# RPL10L, Ribosomal protein uL16-like in Homo sapiens [Q96L21]

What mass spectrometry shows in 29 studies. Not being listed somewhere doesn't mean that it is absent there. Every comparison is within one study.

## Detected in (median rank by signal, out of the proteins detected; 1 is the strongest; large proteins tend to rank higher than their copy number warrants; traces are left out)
aortic smooth muscle cells; no. 360 of 5300 (1 study)
aortic endothelial cells; no. 410 of 3700 (1 study)
ACH-3P cells; no. 440 of 2600 (1 study)
skin mast cells; no. 640 of 2900 (1 study)
spleen; no. 700 of 3200 (1 study)
OCI cells; no. 670 of 2900 (1 study)
articular cartilage; no. 340 of 630 (1 study)
C-33 A cells; no. 510 of 1400 (1 study)
HFFF-TERT fibroblasts; no. 1100 of 5700 (1 study)
HFFF-TERT fibroblasts (Homo sapiens with Vaccinia virus); no. 1100 of 5800 (1 study)
adipose tissue mast cells; no. 830 of 3000 (1 study)
THP-1 macrophages (Homo sapiens with Vaccinia virus); no. 1400 of 7200 (1 study)
MO3.13 cells; no. 840 of 2000 (1 study)
thyroid; no. 840 of 1900 (1 study)
Caki-1 cells; no. 1000 of 2200 (1 study)
sperm; no. 1400 of 4000 (5 studies, 830 to 2200)
MEG-01 cells; no. 2100 of 7400 (1 study)
urinary bladder; no. 1700 of 4600 (1 study)
semen; no. 1100 of 1800 (1 study)
skeletal muscle fibers; no. 1600 of 3200 (1 study)
MUTZ-3 cells; no. 2200 of 4200 (1 study)

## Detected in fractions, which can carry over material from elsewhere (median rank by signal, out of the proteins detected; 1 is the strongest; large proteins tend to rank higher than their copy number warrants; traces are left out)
NCCIT cells, membranes; no. 360 of 3400 (1 study)
MDA-MB-231 cells, extracellular vesicles; no. 360 of 2000 (1 study)
Man-13 embryonic stem cells, culture medium; no. 470 of 2300 (1 study)
lung, extracellular vesicles; no. 420 of 1800 (1 study)

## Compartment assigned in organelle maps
nucleus (UniProt gives cytoplasm); NCI-H2009 cells

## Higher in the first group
Torin vs DMSO, in cultured human cells (FamC set): 1.5-fold (n=4)
Torin vs DMSO, in cultured human cells (FamB set): 1.6-fold (n=4)

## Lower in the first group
Torin plus CK2 inhibitor vs Torin alone, in cultured human cells (FamC set): 1.4-fold (n=4)

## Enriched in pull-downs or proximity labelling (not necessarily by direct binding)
anti-G9a pull-down vs control IgG pull-down, in immunoprecipitates from human induced pluripotent stem cells: quantified only in G9a IP (n=3, technical repeats)
TRF2 ChIP vs IgG ChIP, in anti-TRF2 ChIP from crosslinked human U2OS cells vs anti-IgG ChIP from crosslinked human U2OS cells: 2-fold (n=4)